Title: Gap junction alpha-1 protein (GJA1), Bos taurus

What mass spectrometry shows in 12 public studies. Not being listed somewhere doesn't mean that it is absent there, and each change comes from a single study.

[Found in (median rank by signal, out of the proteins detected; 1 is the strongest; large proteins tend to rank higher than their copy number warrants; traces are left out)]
- cumulus cells	no. 76 of 2100 (1 study)
- myoblasts	no. 370 of 4800 (1 study)
- arcuate nucleus	no. 440 of 4300 (1 study)
- rumen epithelium	no. 610 of 3000 (1 study)
- cerebral cortex	no. 490 of 1200 (1 study)
- testis	no. 1600 of 4400 (1 study)
- embryo	no. 1100 of 1700 (1 study)
- 4-6 cell embryo	no. 1100 of 1600 (1 study)
- granulosa cells	no. 1800 of 4100 (1 study)
- anterior pituitary	no. 2600 of 3800 (1 study)

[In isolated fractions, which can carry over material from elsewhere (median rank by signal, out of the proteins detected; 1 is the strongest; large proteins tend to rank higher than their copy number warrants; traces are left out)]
- heart, mitochondria	no. 860 of 3500 (1 study)

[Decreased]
- estrous cycle day 8-12 vs day 5-7, in corpus luteum of German Fleckvieh dairy cows: 1.8× (n=8)
- conventional differentiation medium vs undifferentiated myoblasts in myoblast medium, in primary bovine myoblast lines derived from skeletal muscle and expanded in culture: 1.9× (n=2)